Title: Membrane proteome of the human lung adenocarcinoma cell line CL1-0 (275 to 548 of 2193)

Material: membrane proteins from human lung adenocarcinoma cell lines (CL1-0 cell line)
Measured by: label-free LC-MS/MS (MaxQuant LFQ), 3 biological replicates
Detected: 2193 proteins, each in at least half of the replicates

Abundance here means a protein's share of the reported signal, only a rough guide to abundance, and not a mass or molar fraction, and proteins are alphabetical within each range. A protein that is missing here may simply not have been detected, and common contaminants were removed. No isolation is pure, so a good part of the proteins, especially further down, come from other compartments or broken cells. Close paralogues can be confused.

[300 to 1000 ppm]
ATP-binding cassette sub-family B member 6 (ABCB6); Iron-sulfur clusters transporter ABCB7, mitochondrial (ABCB7); Phosphatidylserine lipase ABHD16A (ABHD16A); Acyl-CoA-binding domain-containing protein 5 (ACBD5); Lysosomal acid phosphatase (ACP2); ADP-dependent glucokinase (ADPGK); 1-acyl-sn-glycerol-3-phosphate acyltransferase alpha (AGPAT1); Type-1 angiotensin II receptor-associated protein (AGTRAP); Neuroblast differentiation-associated protein AHNAK (AHNAK); Apoptosis-inducing factor 1, mitochondrial (AIFM1); CD166 antigen (ALCAM); Chitobiosyldiphosphodolichol beta-mannosyltransferase (ALG1); Dolichyl-phosphate beta-glucosyltransferase (ALG5); Dolichyl pyrophosphate Man9GlcNAc2 alpha-1,3-glucosyltransferase (ALG6); Anoctamin-10 (ANO10); Anoctamin-6 (ANO6); Annexin A5 (ANXA5); AP-2 complex subunit beta (AP2B1); ADP-ribosylation factor 3 (ARF3/ARF1).
Aspartyl/asparaginyl beta-hydroxylase (ASPH); Outer mitochondrial transmembrane helix translocase (ATAD1); ATP synthase F(0) complex subunit e, mitochondrial (ATP5ME); ATP synthase F(0) complex subunit k, mitochondrial (ATP5MK); V-type proton ATPase 116 kDa subunit a 2 (ATP6V0A2); V-type proton ATPase 16 kDa proteolipid subunit c (ATP6V0C); Probable phospholipid-transporting ATPase IIA (ATP9A); BAG family molecular chaperone regulator 2 (BAG2); Bcl-2-like protein 13 (BCL2L13); Vesicle transport protein SEC20 (BNIP1); Butyrophilin subfamily 2 member A1 (BTN2A1); Complement component 1 Q subcomponent-binding protein, mitochondrial (C1QBP); Multifunctional protein CAD (CAD); Peripheral plasma membrane protein CASK (CASK); Mitochondrial potassium channel (CCDC51); T-complex protein 1 subunit gamma (CCT3); T-complex protein 1 subunit delta (CCT4); T-complex protein 1 subunit theta (CCT8); CD63 antigen (CD63).
CD9 antigen (CD9); CDP-diacylglycerol--inositol 3-phosphatidyltransferase (CDIPT); Threonylcarbamoyladenosine tRNA methylthiotransferase (CDKAL1); MICOS complex subunit MIC19 (CHCHD3); Calcineurin B homologous protein 1 (CHP1); Chloride channel CLIC-like protein 1 (CLCC1); Ceroid-lipofuscinosis neuronal protein 6 (CLN6); Metal transporter CNNM3 (CNNM3); Catechol O-methyltransferase (COMT); Heme A synthase COX15 (COX15); Cytochrome c oxidase subunit 5A, mitochondrial (COX5A); Cytochrome c oxidase subunit 6C (COX6C); Citrate synthase, mitochondrial (CS); Coxsackievirus and adenovirus receptor (CXADR); NADH-cytochrome b5 reductase 1 (CYB5R1); Cytochrome b-245 chaperone 1 (CYBC1); Lanosterol 14-alpha demethylase (CYP51A1); DDRGK domain-containing protein 1 (DDRGK1); Spliceosome RNA helicase DDX39B (DDX39B).
Derlin-1 (DERL1); Dihydroorotate dehydrogenase (quinone), mitochondrial (DHODH); Dehydrogenase/reductase SDR family member 7B (DHRS7B); ATP-dependent RNA helicase A (DHX9); Dihydrolipoyllysine-residue acetyltransferase component of pyruvate dehydrogenase complex, mitochondrial (DLAT); Dihydrolipoyllysine-residue succinyltransferase component of 2-oxoglutarate dehydrogenase complex, mitochondrial (DLST); DnaJ homolog subfamily C member 16 (DNAJC16); Dolichol-phosphate mannosyltransferase subunit 1 (DPM1); Protein C-mannosyl-transferase DPY19L1 (DPY19L1); Cytoplasmic dynein 1 heavy chain 1 (DYNC1H1); 3-beta-hydroxysteroid-Delta(8),Delta(7)-isomerase (EBP); Endothelin-converting enzyme 1 (ECE1); Elongation factor 1-gamma (EEF1G); Elongation factor 2 (EEF2); Eukaryotic initiation factor 4A-I (EIF4A1); Endoplasmic reticulum membrane protein complex subunit 7 (EMC7); Emerin (EMD); Alpha-enolase (ENO1); Ephrin type-A receptor 2 (EPHA2).
Endoplasmic reticulum-Golgi intermediate compartment protein 1 (ERGIC1); Endoplasmic reticulum metallopeptidase 1 (ERMP1); Extended synaptotagmin-2 (ESYT2); Acyl-CoA (8-3)-desaturase (FADS1); Squalene synthase (FDFT1); Filamin-A (FLNA); Ganglioside-induced differentiation-associated protein 1 (GDAP1); Vitamin K-dependent gamma-carboxylase (GGCX); Gap junction alpha-1 protein (GJA1); Beta-galactosidase (GLB1); Golgi apparatus protein 1 (GLG1); Guanine nucleotide-binding protein G(I)/G(S)/G(O) subunit gamma-12 (GNG12); Vesicle transport protein GOT1B (GOLT1B); GPI-anchor transamidase component GPAA1 (GPAA1); Glycerol-3-phosphate dehydrogenase, mitochondrial (GPD2); Golgi pH regulator A (GPR89A/GPR89B); Histone H2B type 1-L (H2BC13/H2BC9/H2BC14/…); Very-long-chain (3R)-3-hydroxyacyl-CoA dehydratase 2 (HACD2); Trifunctional enzyme subunit alpha, mitochondrial (HADHA).
HCLS1-associated protein X-1 (HAX1); Heterogeneous nuclear ribonucleoproteins C1/C2 (HNRNPC); Heterogeneous nuclear ribonucleoprotein K (HNRNPK); Heterogeneous nuclear ribonucleoprotein M (HNRNPM); Heterogeneous nuclear ribonucleoprotein U (HNRNPU); Heat shock protein HSP 90-alpha (HSP90AA1); Hypoxia up-regulated protein 1 (HYOU1); Isoleucine--tRNA ligase, cytoplasmic (IARS1); Immediate early response 3-interacting protein 1 (IER3IP1); Insulin-like growth factor 1 receptor (IGF1R); Interleukin enhancer-binding factor 2 (ILF2); T-cell immunomodulatory protein (ITFG1); Integrin alpha-5 (ITGA5); Protein jagunal homolog 1 (JAGN1); Importin subunit beta-1 (KPNB1); Ragulator complex protein LAMTOR3 (LAMTOR3); Lysocardiolipin acyltransferase 1 (LCLAT1); L-lactate dehydrogenase B chain (LDHB); VIP36-like protein (LMAN2L).
Lipase maturation factor 2 (LMF2); Endoplasmic reticulum junction formation protein lunapark (LNPK); Lysophosphatidylcholine acyltransferase 1 (LPCAT1); Volume-regulated anion channel subunit LRRC8A (LRRC8A); Membrane-bound acylglycerophosphatidylinositol O-acyltransferase MBOAT7 (MBOAT7); Mitochondrial fission factor (MFF); Mitofusin-2 (MFN2); Glutathione S-transferase 3, mitochondrial (MGST3); ER membrane protein complex subunit 5 (MMGT1); Motile sperm domain-containing protein 2 (MOSPD2); C-type mannose receptor 2 (MRC2); Large ribosomal subunit protein uL4m (MRPL4); Cytochrome c oxidase subunit 1 (MT-CO1); NADH-ubiquinone oxidoreductase chain 4 (MT-ND4); NADH-ubiquinone oxidoreductase chain 5 (MT-ND5); Mitochondrial carrier homolog 1 (MTCH1); Metaxin-1 (MTX1); Myeloid-associated differentiation marker (MYADM); Nucleolin (NCL).
Nucleoporin NDC1 (NDC1); NADH dehydrogenase [ubiquinone] 1 alpha subcomplex subunit 13 (NDUFA13); NADH dehydrogenase [ubiquinone] 1 alpha subcomplex subunit 8 (NDUFA8); NADH dehydrogenase [ubiquinone] 1 alpha subcomplex subunit 9, mitochondrial (NDUFA9); NADH dehydrogenase [ubiquinone] 1 beta subcomplex subunit 10 (NDUFB10); NADH dehydrogenase [ubiquinone] 1 beta subcomplex subunit 4 (NDUFB4); Nectin-2 (NECTIN2); NF-X1-type zinc finger protein NFXL1 (NFXL1); Nucleoside diphosphate kinase B (NME2); Nucleophosmin (NPM1); Nuclear pore membrane glycoprotein 210 (NUP210); OCIA domain-containing protein 1 (OCIAD1); Protein odr-4 homolog (ODR4); Dynamin-like GTPase OPA1, mitochondrial (OPA1); Mitochondrial import inner membrane translocase subunit TIM16 (PAM16/CORO7); Protein disulfide-isomerase A4 (PDIA4); Peroxisomal membrane protein 11B (PEX11B); Peroxisomal biogenesis factor 3 (PEX3); GPI-anchor transamidase (PIGK).
GPI-anchor transamidase component PIGT (PIGT); Type 1 phosphatidylinositol 4,5-bisphosphate 4-phosphatase (PIP4P1); Pyruvate kinase PKM (PKM); Plectin (PLEC); Peptidyl-prolyl cis-trans isomerase B (PPIB); Glucosidase 2 subunit beta (PRKCSH); Phosphatidylserine synthase 1 (PTDSS1); Tyrosine-protein phosphatase non-receptor type 1 (PTPN1); Receptor-type tyrosine-protein phosphatase F (PTPRF); Peptidyl-tRNA hydrolase 2, mitochondrial (PTRH2); Pyrroline-5-carboxylate reductase 1, mitochondrial (PYCR1); Sulfhydryl oxidase 2 (QSOX2); Ras-related protein Rab-18 (RAB18); Ras-related protein Rab-1B (RAB1B); Ras-related protein Rab-32 (RAB32); Ras-related protein Rab-3D (RAB3D); Ras-related protein Ral-A (RALA); Ras-related protein Ral-B (RALB); Ras-related protein Rap-2c (RAP2C).
Retinol dehydrogenase 10 (RDH10); Retinol dehydrogenase 14 (RDH14); All-trans-retinol 13,14-reductase (RETSAT); Mitochondrial Rho GTPase 1 (RHOT1); Mitochondrial Rho GTPase 2 (RHOT2); Regulator of microtubule dynamics protein 3 (RMDN3); Large ribosomal subunit protein uL16 (RPL10); Large ribosomal subunit protein uL1 (RPL10A); Large ribosomal subunit protein uL11 (RPL12); Large ribosomal subunit protein uL13 (RPL13A/RPL13AP3); Large ribosomal subunit protein eL14 (RPL14); Large ribosomal subunit protein eL15 (RPL15); Large ribosomal subunit protein uL22 (RPL17); Large ribosomal subunit protein eL18 (RPL18); Large ribosomal subunit protein eL20 (RPL18A); Large ribosomal subunit protein eL19 (RPL19); Large ribosomal subunit protein uL14 (RPL23); Large ribosomal subunit protein eL24 (RPL24); Large ribosomal subunit protein uL24 (RPL26).
Large ribosomal subunit protein eL27 (RPL27); Large ribosomal subunit protein eL32 (RPL32); Large ribosomal subunit protein eL36 (RPL36); Large ribosomal subunit protein eL6 (RPL6); Large ribosomal subunit protein uL2 (RPL8); Large ribosomal subunit protein uL6 (RPL9); Large ribosomal subunit protein uL10 (RPLP0/RPLP0P6); Small ribosomal subunit protein uS9 (RPS16); Small ribosomal subunit protein uS5 (RPS2); Small ribosomal subunit protein eS24 (RPS24); Small ribosomal subunit protein eS7 (RPS7); Ras-related protein R-Ras (RRAS); Reticulon-3 (RTN3); RUS family member 1 (RUSF1); Secretory carrier-associated membrane protein 1 (SCAMP1); Secretory carrier-associated membrane protein 2 (SCAMP2); Protein transport protein Sec61 subunit alpha isoform 1 (SEC61A1); Serine hydroxymethyltransferase, mitochondrial (SHMT2); Sigma non-opioid intracellular receptor 1 (SIGMAR1).
Solute carrier family 12 member 4 (SLC12A4); Solute carrier family 12 member 7 (SLC12A7); Sialin (SLC17A5); Mitochondrial ornithine transporter 1 (SLC25A15); Mitochondrial glutamate carrier 1 (SLC25A22); Long-chain fatty acid transport protein 4 (SLC27A4); Equilibrative nucleoside transporter 1 (SLC29A1); Proton-coupled zinc antiporter SLC30A1 (SLC30A1); Sodium-coupled neutral amino acid symporter 1 (SLC38A1); Zinc transporter ZIP10 (SLC39A10); Sodium bicarbonate cotransporter 3 (SLC4A7); Cystine/glutamate transporter (SLC7A11); Acid sphingomyelinase-like phosphodiesterase 3b (SMPDL3B); Synaptosomal-associated protein 23 (SNAP23); Sortilin-related receptor (SORL1); Signal peptidase complex subunit 3 (SPCS3); Translocon-associated protein subunit gamma (SSR3); Metalloreductase STEAP3 (STEAP3); Syntaxin-12 (STX12).
Syntaxin-18 (STX18); Syntaxin-5 (STX5); Syntaxin-8 (STX8); Synaptojanin-2-binding protein (SYNJ2BP); Synaptophysin-like protein 1 (SYPL1); Antigen peptide transporter 1 (TAP1); Antigen peptide transporter 2 (TAP2); Tapasin (TAPBP); V-type proton ATPase 116 kDa subunit a 3 (TCIRG1); Protein THEM6 (THEM6); Mitochondrial import inner membrane translocase subunit TIM50 (TIMM50); Transmembrane 9 superfamily member 2 (TM9SF2); Transmembrane 9 superfamily member 4 (TM9SF4); Transmembrane emp24 domain-containing protein 5 (TMED5); Transmembrane protein 192 (TMEM192); Transmembrane protein 205 (TMEM205); Sigma intracellular receptor 2 (TMEM97); Protein O-mannosyl-transferase TMTC3 (TMTC3); Thioredoxin-related transmembrane protein 2 (TMX2).
Protein disulfide-isomerase TMX3 (TMX3); Torsin-1A-interacting protein 1 (TOR1AIP1); Translocating chain-associated membrane protein 1 (TRAM1); Heat shock protein 75 kDa, mitochondrial (TRAP1); Tubulin beta-4B chain (TUBB4B); Elongation factor Tu, mitochondrial (TUFM); Dolichyl-diphosphooligosaccharide--protein glycosyltransferase subunit TUSC3 (TUSC3); Ubiquitin-like modifier-activating enzyme 1 (UBA1); UBX domain-containing protein 4 (UBXN4); E3 UFM1-protein ligase 1 (UFL1); Vesicle-associated membrane protein 3 (VAMP3); Transitional endoplasmic reticulum ATPase (VCP); Vitamin K epoxide reductase complex subunit 1-like protein 1 (VKORC1L1); Vacuolar ATPase assembly integral membrane protein VMA21 (VMA21); Vacuolar protein sorting-associated protein 45 (VPS45); Wolframin (WFS1); ATP-dependent zinc metalloprotease YME1L1 (YME1L1).

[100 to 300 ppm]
CD276 antigen (CD276); Cell division control protein 42 homolog (CDC42); Malate dehydrogenase, mitochondrial (MDH2); Poliovirus receptor (PVR); Ras-related protein Rab-5A (RAB5A); Ras-related C3 botulinum toxin substrate 1 (RAC1); Sarcolemmal membrane-associated protein (SLMAP); Synaptogyrin-2 (SYNGR2); Cytochrome b-c1 complex subunit 8 (UQCRQ); 14-3-3 protein epsilon (YWHAE).